**FGGY FGGY carbohydrate kinase domain containing in Sus scrofa**

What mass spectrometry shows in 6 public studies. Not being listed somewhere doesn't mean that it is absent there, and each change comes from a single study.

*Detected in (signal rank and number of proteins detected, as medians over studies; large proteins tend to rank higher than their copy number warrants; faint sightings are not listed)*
- kidney | no. 1500 of 3300 (1 study)
- pancreas | no. 3100 of 6900 (1 study)
- skeletal muscle | no. 2100 of 3000 (1 study)
- pituitary gland | no. 3800 of 6400 (1 study)
- pancreatic ductal organoids | no. 4500 of 8300 (1 study)

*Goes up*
- 6 months vs 0 months old, large-body Lijiang pigs, in longissimus dorsi muscle of large-body Lijiang pigs: 2.2× (n=3)
- 6 months vs 0 months old, small-body Lijiang pigs, in longissimus dorsi muscle of small-body Lijiang pigs: 2.5× (n=3)